== Combined IL-4 and IL-33 treatment versus untreated in cultured primary mouse mast cells (rows 1–282 of 1697) ==

Cultured primary mouse mast cells were exposed to IL-4 together with IL-33, or left untreated, and whole-cell proteins were compared. Both are type 2 cytokines. IL-4 acts through STAT6, while IL-33 acts through the ST2 receptor and MyD88-dependent signalling.

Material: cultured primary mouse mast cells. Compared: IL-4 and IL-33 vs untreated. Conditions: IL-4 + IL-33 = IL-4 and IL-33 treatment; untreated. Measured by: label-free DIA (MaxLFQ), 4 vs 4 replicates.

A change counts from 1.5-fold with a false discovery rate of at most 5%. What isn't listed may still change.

Of 6593 proteins compared, 919 were higher and 778 lower in “IL-4 + IL-33” than in “untreated”.

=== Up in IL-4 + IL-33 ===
Death-associated protein 1 (Dap) [Q91XC8]: 260×, 4/4 agree; Mucin-13 (Muc13) [P19467]: 24×, 4/4 agree; Metalloreductase STEAP3 (Steap3) [Q8CI59]: 13×, 4/4 agree; Ectonucleoside triphosphate diphosphohydrolase 1 (Entpd1) [P55772]: 11×, 4/4 agree; Amyloid-beta precursor protein (App) [P12023]: 9.8×, 4/4 agree; Insulin-like growth factor-binding protein 5 (Igfbp5) [Q07079]: 9.6×, 4/4 agree; Leukemia inhibitory factor (Lif) [P09056]: 9.3×, 4/4 agree; Docking protein 2 (Dok2) [O70469]: 9×, 4/4 agree; Aldo-keto reductase a (Akr1c12) [Q9JLI0]: 8.6×, 4/4 agree; Calcitonin (Calca) [P70160]: 7.6×, 4/4 agree; Cytochrome b-245 light chain (Cyba) [Q61462]: 7.4×, 4/4 agree; Guanine nucleotide-binding protein G(I)/G(S)/G(O) subunit gamma-12 (Gng12) [Q9DAS9]: 7.4×, 4/4 agree; Small ribosomal subunit protein eS28 (Rps28) [P62858]: 6.8×, 4/4 agree; Tumor necrosis factor receptor superfamily member 26 (Tnfrsf26) [P83626]: 6.4×, 4/4 agree; Caspase-1 (Casp1) [P29452]: 6.3×, 4/4 agree; NEDD4 family-interacting protein 1 (Ndfip1) [Q8R0W6]: 6.3×, 4/4 agree; Stathmin-2 (Stmn2) [P55821]: 5.8×, 4/4 agree; Integrin alpha-4 (Itga4) [Q00651]: 5.7×, 4/4 agree; Ubiquitin-like FUBI-ribosomal protein eS30 fusion protein (Fau) [P62862]: 5.6×, 4/4 agree; NEDD4 family-interacting protein 2 (Ndfip2) [Q91ZP6]: 5.5×, 4/4 agree; Leukotriene C4 synthase (Ltc4s) [Q60860]: 5.5×, 4/4 agree; Lysosomal-associated transmembrane protein 5 (Laptm5) [Q61168]: 5.4×, 4/4 agree; Monocarboxylate transporter 7 (Slc16a6) [B1AT66]: 5.3×, 4/4 agree; Transmembrane protein 127 (Tmem127) [Q8BGP5]: 5.2×, 2/2 agree; Beta-2-microglobulin (B2m) [P01887]: 5.1×, 4/4 agree.
Low-density lipoprotein receptor-related protein 10 (Lrp10) [Q7TQH7]: 5.1×, 4/4 agree; ATP-binding cassette sub-family G member 1 (Abcg1) [Q64343]: 5×, 4/4 agree; Fibroblast growth factor receptor 1 (Fgfr1) [P16092]: 4.9×, 4/4 agree; Transmembrane protein 59 (Tmem59) [Q9QY73]: 4.7×, 4/4 agree; Tumor necrosis factor receptor superfamily member 1B (Tnfrsf1b) [P25119]: 4.6×, 4/4 agree; EH domain-containing protein 1 (Ehd1) [Q9WVK4]: 4.5×, 4/4 agree; Phospholipid-transporting ATPase ABCA1 (Abca1) [P41233]: 4.4×, 4/4 agree; Protein TANC2 (Tanc2) [A2A690]: 4.4×, 4/4 agree; 5'-3' exonuclease PLD3 (Pld3) [O35405]: 4.4×, 4/4 agree; Retrovirus-related Env polyprotein from Fv-4 locus (Fv4) [P11370]: 4.3×, 4/4 agree; Endothelin-1 receptor (Ednra) [Q61614]: 4.3×, 4/4 agree; Tumor necrosis factor receptor superfamily member 19L (Relt) [Q8BX43]: 4.3×, 4/4 agree; E3 ubiquitin-protein ligase RNF128 (Rnf128) [Q9D304]: 4.3×, 4/4 agree; Interleukin-1 receptor-like 1 (Il1rl1) [P14719]: 4.2×, 4/4 agree; Integrin beta-2 (Itgb2) [P11835]: 4.2×, 4/4 agree; Integral membrane protein 2C (Itm2c) [Q91VK4]: 4.2×, 4/4 agree; U1 small nuclear ribonucleoprotein C (Snrpc) [Q62241]: 4.2×, 4/4 agree; Early activation antigen CD69 (Cd69) [P37217]: 4.1×, 4/4 agree; Bone marrow stromal antigen 2 (Bst2) [Q8R2Q8]: 4.1×, 4/4 agree; Mast cell protease 1 (Mcpt1) [P11034]: 4.1×, 4/4 agree; Liprin-beta-2 (Ppfibp2) [O35711]: 4×, 4/4 agree; Allergin-1 (Milr1) [Q3TB92]: 4×, 4/4 agree; Splicing factor 3B subunit 4 (Sf3b4) [Q8QZY9]: 3.9×, 4/4 agree; Costars family protein ABRACL (Abracl) [Q4KML4]: 3.9×, 4/4 agree; Sprouty-related, EVH1 domain-containing protein 1 (Spred1) [Q924S8]: 3.9×, 4/4 agree.
Guanine deaminase (Gda) [Q9R111]: 3.8×, 4/4 agree; Major prion protein (Prnp) [P04925]: 3.8×, 4/4 agree; Src-like-adapter (Sla) [Q60898]: 3.8×, 4/4 agree; CMRF35-like molecule 8 (Cd300a) [Q6SJQ0]: 3.8×, 4/4 agree; Low-density lipoprotein receptor-related protein 12 (Lrp12) [Q8BUJ9]: 3.7×, 4/4 agree; Cathepsin G (Ctsg) [P28293]: 3.7×, 4/4 agree; Selenoprotein M (Selenom) [Q8VHC3]: 3.7×, 4/4 agree; Plastin-3 (Pls3) [Q99K51]: 3.7×, 4/4 agree; Adhesion G-protein coupled receptor G1 (Adgrg1) [Q8K209]: 3.7×, 4/4 agree; Chromobox protein homolog 1 (Cbx1) [P83917]: 3.6×, 4/4 agree; Cathepsin E (Ctse) [P70269]: 3.6×, 4/4 agree; Eukaryotic translation initiation factor 1A, X-chromosomal (Eif1ax) [Q8BMJ3]: 3.6×, 4/4 agree; Cold-inducible RNA-binding protein (Cirbp) [P60824]: 3.6×, 4/4 agree; Dipeptidyl peptidase 1 (Ctsc) [P97821]: 3.5×, 4/4 agree; Prenylcysteine oxidase 1-like (Pcyox1l) [Q8C7K6]: 3.5×, 4/4 agree; Tyrosine-protein kinase JAK1 (Jak1) [P52332]: 3.5×, 4/4 agree; Plasminogen activator inhibitor 1 (Serpine1) [P22777]: 3.5×, 4/4 agree; Sushi domain-containing protein 3 (Susd3) [Q9D176]: 3.5×, 4/4 agree; Proteinase-activated receptor 1 (F2r) [P30558]: 3.4×, 4/4 agree; Kinase D-interacting substrate 220 (Kidins220) [A0A1Y7VME9]: 3.4×, 4/4 agree; Eukaryotic translation initiation factor 1A (Eif1a) [Q60872]: 3.4×, 4/4 agree; Guanine nucleotide-binding protein subunit alpha-15 (Gna15) [P30678]: 3.4×, 4/4 agree; T-cell surface protein tactile (Cd96) [Q3U0X8]: 3.4×, 4/4 agree; UDP-galactose translocator (Slc35a2) [Q9R0M8]: 3.4×, 4/4 agree; Galectin-3-binding protein (Lgals3bp) [Q07797]: 3.4×, 4/4 agree.
Serine/threonine-protein phosphatase 6 regulatory ankyrin repeat subunit C (Ankrd52) [Q8BTI7]: 3.3×, 3/3 agree; Cystatin-F (Cst7) [O89098]: 3.3×, 4/4 agree; Tumor necrosis factor ligand superfamily member 8 (Tnfsf8) [P32972]: 3.3×, 4/4 agree; High affinity immunoglobulin epsilon receptor subunit alpha (Fcer1a) [P20489]: 3.3×, 4/4 agree; 2'-5'-oligoadenylate synthase 1A (Oas1a) [P11928]: 3.2×, 4/4 agree; Leukocyte antigen CD37 (Cd37) [Q61470]: 3.2×, 4/4 agree; SH3 domain-binding glutamic acid-rich-like protein 3 (Sh3bgrl3) [Q91VW3]: 3.2×, 4/4 agree; Membrane-associated progesterone receptor component 1 (Pgrmc1) [O55022]: 3.2×, 4/4 agree; Kunitz-type protease inhibitor 1 (Spint1) [Q9R097]: 3.2×, 4/4 agree; RIKEN cDNA A930007A09 gene (A930007A09Rik) [A0A668KM50]: 3.2×, 4/4 agree; High affinity immunoglobulin epsilon receptor subunit beta (Ms4a2) [P20490]: 3.1×, 4/4 agree; Prolyl-tRNA synthetase associated domain-containing protein 1 (Prorsd1) [Q9D820]: 3.1×, 4/4 agree; Sodium-dependent phosphate transporter 1 (Slc20a1) [Q61609]: 3.1×, 4/4 agree; Histamine H4 receptor (Hrh4) [Q91ZY2]: 3.1×, 4/4 agree; Leucine-rich repeat-containing protein 59 (Lrrc59) [Q922Q8]: 3×, 4/4 agree; TGF-beta receptor type-2 (Tgfbr2) [Q62312]: 3×, 4/4 agree; Transmembrane protein 248 (Tmem248) [Q3TBN1]: 3×, 4/4 agree; Eukaryotic translation initiation factor 1 (Eif1) [P48024]: 3×, 4/4 agree; Ubiquitin-conjugating enzyme E2 T (Ube2t) [Q9CQ37]: 3×, 4/4 agree; Mast cell protease 8 (Mcpt8) [P43430]: 3×, 4/4 agree; Cyclin-dependent kinase 4 inhibitor B (Cdkn2b) [P55271]: 3×, 4/4 agree; Protein reprimo (Rprm) [Q9JJ72]: 3×, 4/4 agree; Integral membrane protein 2B (Itm2b) [O89051]: 3×, 4/4 agree; Small ribosomal subunit protein uS17 (Rps11) [P62281]: 3×, 4/4 agree; LIM and SH3 domain protein 1 (Lasp1) [Q61792]: 2.9×, 4/4 agree.
Microfibril-associated glycoprotein 3 (Mfap3) [Q922T2]: 2.9×, 4/4 agree; Endoplasmic reticulum resident protein 44 (Erp44) [Q9D1Q6]: 2.9×, 4/4 agree; Heterogeneous nuclear ribonucleoprotein D-like (Hnrnpdl) [Q9Z130]: 2.9×, 4/4 agree; Proton-coupled zinc antiporter SLC30A2 (Slc30a2) [Q2HJ10]: 2.9×, 4/4 agree; ADP-ribosylation factor-like protein 15 (Arl15) [Q8BGR6]: 2.9×, 4/4 agree.

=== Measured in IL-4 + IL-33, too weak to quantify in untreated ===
Golgi-associated plant pathogenesis-related protein 1 (Glipr2) [Q9CYL5]: 4/4 replicates; Protein YIPF1 (Yipf1) [Q91VU1]: 4/4 replicates; Tumor necrosis factor receptor superfamily member 9 (Tnfrsf9) [P20334]: 4/4 replicates; NADPH oxidase 1 (Nox1) [Q8CIZ9]: 4/4 replicates; Interleukin-10 receptor subunit alpha (Il10ra) [Q61727]: 4/4 replicates; Zinc transporter ZIP4 (Slc39a4) [Q78IQ7]: 4/4 replicates; Serine protease inhibitor Kazal-type 2 (Spink2) [Q8BMY7]: 4/4 replicates; FIGNL1-interacting regulator of recombination and mitosis (Firrm) [Q3TQQ9]: 4/4 replicates; Low-density lipoprotein receptor-related protein 1B (Lrp1b) [Q9JI18]: 4/4 replicates; Gamma-aminobutyric acid receptor-associated protein (Gabarap) [Q9DCD6]: 4/4 replicates; Protocadherin gamma-A4 (Pcdhga4) [Q91XY4]: 4/4 replicates; Palladin (Palld) [Q9ET54]: 4/4 replicates; Interferon alpha/beta receptor 1 (Ifnar1) [P33896]: 4/4 replicates; GTP-binding protein RAD (Rrad) [O88667]: 4/4 replicates; Sodium- and chloride-dependent betaine transporter (Slc6a12) [P31651]: 4/4 replicates; Myristoylated alanine-rich C-kinase substrate (Marcks) [P26645]: 4/4 replicates; RING finger protein 24 (Rnf24) [Q8BGI1]: 4/4 replicates; Sushi domain-containing protein 2 (Susd2) [Q9DBX3]: 4/4 replicates; Mediator of RNA polymerase II transcription subunit 19 (Med19) [Q8C1S0]: 4/4 replicates; Interleukin-6 receptor subunit beta (Il6st) [Q00560]: 4/4 replicates; Interleukin-4 (Il4) [P07750]: 4/4 replicates; H(+)/Cl(-) exchange transporter 3 (Clcn3) [P51791]: 4/4 replicates.
Phosphatidylinositol 3,4,5-trisphosphate-dependent Rac exchanger 1 protein (Prex1) [Q69ZK0]: 4/4 replicates; Transmembrane protein 233 (Tmem233) [A0A0A0MQE1]: 4/4 replicates; Suppressor of cytokine signaling 2 (Socs2) [O35717]: 4/4 replicates; Protein LTO1 homolog (Lto1) [Q8CH62]: 4/4 replicates; UPF0729 protein C18orf32 homolog (Q91WE4): 4/4 replicates; Beta-1-syntrophin (Sntb1) [Q99L88]: 4/4 replicates; Myogenesis-regulating glycosidase (Myorg) [Q69ZQ1]: 4/4 replicates; Large neutral amino acids transporter small subunit 4 (Slc43a2) [Q8CGA3]: 4/4 replicates; Reticulocalbin-3 (Rcn3) [Q8BH97]: 4/4 replicates; E3 ubiquitin-protein ligase RNF115 (Rnf115) [Q9D0C1]: 4/4 replicates; Suppressor of cytokine signaling 1 (Socs1) [O35716]: 4/4 replicates; Putative protein PTGES3L (Ptges3l) [Q9D9A7]: 4/4 replicates; Protein FAM110B (Fam110b) [Q8C739]: 4/4 replicates; Solute carrier family 53 member 1 (Xpr1) [Q9Z0U0]: 4/4 replicates; Granzyme E (Gzme) [P08884]: 4/4 replicates; 1-acyl-sn-glycerol-3-phosphate acyltransferase delta (Agpat4) [Q8K4X7]: 4/4 replicates; Palmitoyltransferase ZDHHC9 (Zdhhc9) [P59268]: 4/4 replicates; Transducin beta-like protein 3 (Tbl3) [Q8C4J7]: 4/4 replicates; SH2B adapter protein 3 (Sh2b3) [O09039]: 4/4 replicates; Protein-glutamine gamma-glutamyltransferase 2 (Tgm2) [P21981]: 4/4 replicates; Sodium/hydrogen exchanger 7 (Slc9a7) [Q8BLV3]: 4/4 replicates; Hippocampus abundant transcript-like protein 1 (Mfsd14b) [Q8CIA9]: 4/4 replicates.
Transmembrane protein 237 (Tmem237) [Q3V0J1]: 4/4 replicates; Importin-13 (Ipo13) [Q8K0C1]: 4/4 replicates; GPI ethanolamine phosphate transferase 1 (Pign) [Q9R1S3]: 4/4 replicates; Kelch-like protein 6 (Klhl6) [Q6V595]: 4/4 replicates; WW domain binding protein 1-like (Wbp1l) [Q8BGW2]: 4/4 replicates; Putative glutathione-specific gamma-glutamylcyclotransferase 2 (Chac2) [Q9CQG1]: 4/4 replicates; RNA-binding protein with multiple splicing 2 (Rbpms2) [Q8VC52]: 4/4 replicates; Protein phosphatase 1 regulatory subunit 16A (Ppp1r16a) [Q923M0]: 4/4 replicates.

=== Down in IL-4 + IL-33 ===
Calcium/calmodulin-dependent protein kinase type II subunit delta (Camk2d) [Q6PHZ2]: 6.6×, 4/4 agree; Lysosomal cobalamin transporter ABCD4 (Abcd4) [O89016]: 5.4×, 4/4 agree; Condensin-2 complex subunit G2 (Ncapg2) [Q6DFV1]: 5.2×, 3/3 agree; Protein sprouty homolog 2 (Spry2) [Q9QXV8]: 4.9×, 4/4 agree; Rab11 family-interacting protein 4 (Rab11fip4) [Q8BQP8]: 4.8×, 4/4 agree; Transcription factor E2F8 (E2f8) [Q58FA4]: 4.6×, 2/2 agree; Predicted gene, 21149 (4930572O03Rik) [A0A0G2JFY7]: 4.5×, 3/3 agree; Tumor necrosis factor alpha-induced protein 8-like protein 2 (Tnfaip8l2) [Q9D8Y7]: 4.3×, 3/3 agree; Purkinje cell protein 4-like protein 1 (Pcp4l1) [Q6W8Q3]: 4.1×, 4/4 agree; Plexin-B3 (Plxnb3) [Q9QY40]: 4×, 4/4 agree; Divergent protein kinase domain 1A (Dipk1a) [Q9D6I7]: 4×, 3/3 agree; Suhw4 protein (Zfp280d) [Q8R2V6]: 3.9×, 3/3 agree; Ephrin-B2 (Efnb2) [P52800]: 3.9×, 4/4 agree; Contactin-4 (Cntn4) [Q69Z26]: 3.8×, 4/4 agree; Transcription initiation factor TFIID subunit 5 (Taf5) [Q8C092]: 3.8×, 3/3 agree; Hydroxyacylglutathione hydrolase-like protein (Haghl) [Q9DB32]: 3.7×, 2/2 agree; Centrosomal protein of 120 kDa (Cep120) [Q7TSG1]: 3.7×, 4/4 agree; Ribonuclease P protein subunit p25 (Rpp25) [Q91WE3]: 3.6×, 4/4 agree; Origin recognition complex subunit 4 (Orc4) [O88708]: 3.5×, 4/4 agree; Programmed cell death protein 7 (Pdcd7) [Q9WTY1]: 3.4×, 4/4 agree; Breast cancer metastasis-suppressor 1 homolog (Brms1) [Q99N20]: 3.3×, 4/4 agree; Sorbin and SH3 domain-containing protein 2 (Sorbs2) [Q3UTJ2]: 3.3×, 4/4 agree; Protein unc-13 homolog B (Unc13b) [Q9Z1N9]: 3.3×, 4/4 agree; Tissue alpha-L-fucosidase (Fuca1) [Q99LJ1]: 3.3×, 3/3 agree; Peroxisomal membrane protein 4 (Pxmp4) [Q9JJW0]: 3.3×, 4/4 agree.
PABIR family member 2 (Pabir2) [Q6NZE7]: 3.2×, 4/4 agree; Nicotinamide/nicotinic acid mononucleotide adenylyltransferase 3 (Nmnat3) [Q99JR6]: 3.1×, 4/4 agree; Transmembrane and coiled-coil domain protein 3 (Tmcc3) [Q8R310]: 3.1×, 4/4 agree; Transmembrane protein 132E (Tmem132e) [Q6IEE6]: 3.1×, 4/4 agree; Macrophage colony-stimulating factor 1 (Csf1) [P07141]: 3×, 4/4 agree; Ribonuclease P protein subunit p40 (Rpp40) [Q8R1F9]: 3×, 3/3 agree; Zinc finger protein 607B (Zfp607b) [G3X9H3]: 2.9×, 2/2 agree; PHD finger protein 12 (Phf12) [Q5SPL2]: 2.9×, 4/4 agree; ATP-dependent RNA helicase DDX51 (Ddx51) [Q6P9R1]: 2.9×, 4/4 agree; Nurim (Nrm) [Q8VC65]: 2.9×, 4/4 agree; Zinc finger homeobox protein 3 (Zfhx3) [Q61329]: 2.8×, 4/4 agree; Zinc finger MYND domain-containing protein 11 (Zmynd11) [Q8R5C8]: 2.8×, 2/2 agree; Glucoside xylosyltransferase 1 (Gxylt1) [Q3UHH8]: 2.8×, 4/4 agree; Histone-lysine N-methyltransferase SETD1B (Setd1b) [Q8CFT2]: 2.8×, 4/4 agree; SPRY domain-containing protein 4 (Spryd4) [Q91WK1]: 2.8×, 4/4 agree; Kinetochore protein NDC80 homolog (Ndc80) [Q9D0F1]: 2.8×, 4/4 agree; ORC ubiquitin ligase 1 (Obi1) [Q8K2Y0]: 2.8×, 4/4 agree; Tripartite motif-containing protein 59 (Trim59) [Q922Y2]: 2.8×, 3/3 agree; Probable fibrosin-1 (Fbrs) [Q8R089]: 2.7×, 4/4 agree; Metaxin-2 (Mtx2) [O88441]: 2.7×, 4/4 agree; RNA helicase (Dhx35) [A2ACQ1]: 2.7×, 2/2 agree; Mitogen-activated protein kinase-binding protein 1 (Mapkbp1) [Q6NS57]: 2.7×, 4/4 agree; SUN domain-containing protein 2 (Sun2) [Q8BJS4]: 2.7×, 4/4 agree; Golgi-associated kinase 1B (Gask1b) [Q3UPI1]: 2.7×, 4/4 agree; Peptide chain release factor 1-like, mitochondrial (Mtrf1l) [Q8BJU9]: 2.7×, 2/2 agree.
Probable cysteine--tRNA ligase, mitochondrial (Cars2) [Q8BYM8]: 2.7×, 4/4 agree; CMP-N-acetylneuraminate-beta-galactosamide-alpha-2,3-sialyltransferase 1 (St3gal1) [P54751]: 2.7×, 3/3 agree; Replication factor C subunit 3 (Rfc3) [Q8R323]: 2.7×, 4/4 agree; Nesprin-2 (Syne2) [Q6ZWQ0]: 2.7×, 4/4 agree; ATP-dependent RNA helicase homolog DQX1 (Dqx1) [Q924H9]: 2.7×, 4/4 agree; UDP-N-acetylglucosamine transferase subunit ALG13 (Alg13) [Q9D8C3]: 2.6×, 4/4 agree; DNA polymerase epsilon catalytic subunit A (Pole) [Q9WVF7]: 2.6×, 4/4 agree; Condensin-2 complex subunit D3 (Ncapd3) [Q6ZQK0]: 2.6×, 4/4 agree; Lysine-specific demethylase 3A (Kdm3a) [Q6PCM1]: 2.6×, 4/4 agree; RNA-binding protein 45 (Rbm45) [Q8BHN5]: 2.6×, 4/4 agree; Zinc finger protein Gfi-1 (Gfi1) [P70338]: 2.6×, 3/3 agree; Tetratricopeptide repeat protein 14 (Ttc14) [Q9CSP9]: 2.6×, 4/4 agree; T-complex protein 11-like protein 2 (Tcp11l2) [Q8K1H7]: 2.6×, 4/4 agree; Tyrosine-protein kinase Fes/Fps (Fes) [P16879]: 2.6×, 4/4 agree; Something about silencing protein 10 (Utp3) [Q9JI13]: 2.6×, 4/4 agree; Citron Rho-interacting kinase (Cit) [P49025]: 2.6×, 4/4 agree; Myosin light chain 4 (Myl4) [P09541]: 2.5×, 4/4 agree; F-box only protein 5 (Fbxo5) [Q7TSG3]: 2.5×, 2/2 agree; L-2-hydroxyglutarate dehydrogenase, mitochondrial (L2hgdh) [Q91YP0]: 2.5×, 4/4 agree; Glycolipid transfer protein (Gltp) [Q9JL62]: 2.5×, 4/4 agree; 3-oxoacyl-[acyl-carrier-protein] synthase, mitochondrial (Oxsm) [Q9D404]: 2.5×, 4/4 agree; Protein c-Fos (Fos) [P01101]: 2.5×, 3/3 agree; H/ACA ribonucleoprotein complex subunit 3 (Nop10) [Q9CQS2]: 2.5×, 3/3 agree; Chromodomain Y-like protein (Cdyl) [Q9WTK2]: 2.5×, 4/4 agree; Interleukin-1 receptor accessory protein (Il1rap) [Q61730]: 2.5×, 4/4 agree.
Proline/serine-rich coiled-coil protein 1 (Psrc1) [Q9D0P7]: 2.5×, 4/4 agree; PHD finger protein 24 (Phf24) [Q80TL4]: 2.5×, 2/2 agree; E3 ubiquitin-protein ligase Hakai (Cbll1) [Q9JIY2]: 2.5×, 4/4 agree; DNA primase large subunit (Prim2) [P33610]: 2.5×, 4/4 agree; Malonate--CoA ligase ACSF3, mitochondrial (Acsf3) [Q3URE1]: 2.5×, 4/4 agree; Protein SLX4IP (Slx4ip) [Q9D7Y9]: 2.5×, 3/3 agree; Peregrin (Brpf1) [B2RRD7]: 2.4×, 4/4 agree; Mothers against decapentaplegic homolog 1 (Smad1) [P70340]: 2.4×, 4/4 agree; Protein NYNRIN (Nynrin) [Q5DTZ0]: 2.4×, 4/4 agree; Cohesin subunit SA-1 (Stag1) [Q9D3E6]: 2.4×, 4/4 agree; Sister chromatid cohesion protein PDS5 homolog B (Pds5b) [Q4VA53]: 2.4×, 4/4 agree; Zinc finger protein 467 (Znf467) [Q8JZL0]: 2.4×, 3/3 agree; E3 ubiquitin-protein ligase TRIM47 (Trim47) [Q8C0E3]: 2.4×, 4/4 agree; Kinesin-like protein (Kifc5b) [E9PUA5]: 2.4×, 4/4 agree; Kalirin (Kalrn) [A2CG49]: 2.4×, 4/4 agree; Histidine--tRNA ligase, mitochondrial (Hars2) [Q99KK9]: 2.4×, 4/4 agree; Zinc fingers and homeoboxes protein 1 (Zhx1) [P70121]: 2.4×, 4/4 agree; Dystrophin (Dmd) [P11531]: 2.4×, 4/4 agree; Probable inactive tRNA-specific adenosine deaminase-like protein 3 (Adat3) [Q6PAT0]: 2.4×, 3/3 agree; Kinesin-like protein KIF20A (Kif20a) [P97329]: 2.4×, 4/4 agree; Threonine--tRNA ligase 2, cytoplasmic (Tars3) [Q8BLY2]: 2.4×, 4/4 agree; Mitotic checkpoint serine/threonine-protein kinase BUB1 beta (Bub1b) [Q9Z1S0]: 2.4×, 4/4 agree; Choline transporter-like protein 2 (Slc44a2) [Q8BY89]: 2.4×, 4/4 agree; Kinesin-like protein KIF21B (Kif21b) [Q9QXL1]: 2.4×, 4/4 agree; Non-structural maintenance of chromosomes element 3 homolog (Nsmce3) [Q9CPR8]: 2.4×, 4/4 agree.
Haloacid dehalogenase-like hydrolase domain-containing 5 (Hdhd5) [Q91WM2]: 2.4×, 4/4 agree; Serine-protein kinase ATM (Atm) [Q62388]: 2.3×, 4/4 agree; Protein DENND6A (Dennd6a) [Q8BH65]: 2.3×, 4/4 agree; WD repeat-containing protein 75 (Wdr75) [Q3U821]: 2.3×, 3/3 agree.

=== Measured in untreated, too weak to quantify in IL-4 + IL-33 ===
Dual specificity mitogen-activated protein kinase kinase 5 (Map2k5) [Q9WVS7]: 4/4 replicates; Ubiquitin carboxyl-terminal hydrolase 48 (Usp48) [Q3V0C5]: 4/4 replicates; Protein SFI1 homolog (Sfi1) [Q3UZY0]: 4/4 replicates; Vesicle transport protein GOT1B (Golt1b) [Q9CR60]: 4/4 replicates; EKC/KEOPS complex subunit Tp53rkb (Tp53rkb) [Q99PW4]: 4/4 replicates; Integrin alpha-2 (Itga2) [Q62469]: 4/4 replicates; Collagen type V alpha 3 chain (Col5a3) [Q9JLI2]: 4/4 replicates; B-cell scaffold protein with ankyrin repeats (Bank1) [Q80VH0]: 4/4 replicates; Dual specificity protein kinase TTK (Ttk) [P35761]: 4/4 replicates; RNA pseudouridylate synthase domain-containing protein 1 (Rpusd1) [Q8VCZ8]: 4/4 replicates; Melanotransferrin (Meltf) [Q9R0R1]: 4/4 replicates; Scm-like with four MBT domains protein 1 (Sfmbt1) [Q9JMD1]: 4/4 replicates; Cytoskeleton-associated protein 4 (Ckap4) [Q8BMK4]: 4/4 replicates; Chondroadherin (Chad) [O55226]: 4/4 replicates; Tumor necrosis factor receptor superfamily member 16 (Ngfr) [Q9Z0W1]: 4/4 replicates; Probable ATP-dependent RNA helicase DHX40 (Dhx40) [Q6PE54]: 4/4 replicates; Retinoblastoma-like protein 1 (Rbl1) [Q64701]: 4/4 replicates; Oncostatin-M-specific receptor subunit beta (Osmr) [O70458]: 4/4 replicates; Zinc finger protein 131 (Znf131) [Q8K3J5]: 4/4 replicates; Centrosomal protein of 68 kDa (Cep68) [Q8C0D9]: 4/4 replicates; General transcription and DNA repair factor IIH helicase subunit XPD (Ercc2) [O08811]: 4/4 replicates.

Alongside proteins that also respond to IL-4 alone (Entpd1, Igfbp5, Lif, Dok2), this combination raises Cyba, caspase-1, beta-2-microglobulin and Mucin-13. Cell-cycle proteins such as E2f8, Ncapg2, Orc4 and Ttk fall or are not detected.